== Escherichia coli fre – NAD(P)H-flavin reductase [P0AEN1] ==

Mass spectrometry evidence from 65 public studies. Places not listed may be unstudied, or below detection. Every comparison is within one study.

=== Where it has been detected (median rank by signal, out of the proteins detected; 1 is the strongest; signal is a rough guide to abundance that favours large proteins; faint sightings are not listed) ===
cultured cells (Escherichia coli with Piromyces finnis) | no. 340 of 1600 (1 study)
cultured cells (Escherichia coli with Escherichia virus T7) | no. 770 of 2700 (1 study)
cultured cells | no. 640 of 1700 (56 studies, middle half 480 to 810)
biofilm | no. 740 of 2100 (2 studies)
cultured cells (Escherichia coli with Escherichia phage hildybeyeler) | no. 810 of 2400 (1 study)
cultured cells (Escherichia coli with Eggerthella lenta) | no. 870 of 1300 (1 study)

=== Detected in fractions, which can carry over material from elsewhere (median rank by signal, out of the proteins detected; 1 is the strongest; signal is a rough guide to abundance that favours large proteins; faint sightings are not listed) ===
cultured cells, soluble fraction | no. 480 of 2100 (1 study)
cultured cells, insoluble fraction | no. 450 of 1600 (2 studies, 290 to 610)

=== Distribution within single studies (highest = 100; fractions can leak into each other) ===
fractions of cultured cells: membrane vesicles, gradient fraction 8 100, membrane vesicles, gradient fraction 11 96, membrane vesicles 72, membrane vesicles, gradient fraction 10 63, down to membrane vesicles, gradient fraction 3 28

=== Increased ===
uropathogenic Escherichia coli CFT073 cells grown in MOPS glucose minimal medium | aerobic vs anaerobic growth, wild type | 1.6x (n=3)
Escherichia coli K-12 MG1655 cells grown in MOPS glucose minimal medium | aerobic vs anaerobic growth, wild type | 1.7x (n=3)
Escherichia coli K-12 MG1655 cultures | 5x rnpA49 amplification vs rnpA49 parent, both at 30 C | 1.4x (n=2)
Escherichia coli K-12 MG1655 cultures | 5x rnpA49 amplification vs rnpA49 parent, both at 40 C | 1.4x (n=2)
human SNU-C5 colorectal cancer cells | EPEC-1 infection (2 h) vs uninfected | 23x (n=2)
human SNU-C5 colorectal cancer cells | EPEC-2 infection (2 h) vs uninfected | 18x (n=2)
human SNU-C5 colorectal cancer cells | EPEC-1 TirAA infection (2 h) vs uninfected | 25x (n=2)

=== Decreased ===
Escherichia coli K-12 cells | editing-deficient IleRS vs wild-type IleRS, both with clpB deletion and valine added | 1.6x (n=4)
Escherichia coli W3110 Δrha cells carrying a rhamnose-inducible expression vector, grown in LB | periplasmic hGH production (PhoA signal peptide) vs empty vector | quantified only in empty vector (n=3)

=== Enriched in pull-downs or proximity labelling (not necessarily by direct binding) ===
streptavidin pull-downs from wild-type Escherichia coli cell lysate | Ap3A photoaffinity probe vs control compound con-1 | 52x (n=3)
streptavidin pull-downs from wild-type Escherichia coli cell lysate | Ap4A photoaffinity probe vs control compound con-1 | 8.4x (n=3)
soluble lysate of Escherichia coli on Ni-NTA columns | Resc4 pull-down vs column without bait | 3.1x (n=2)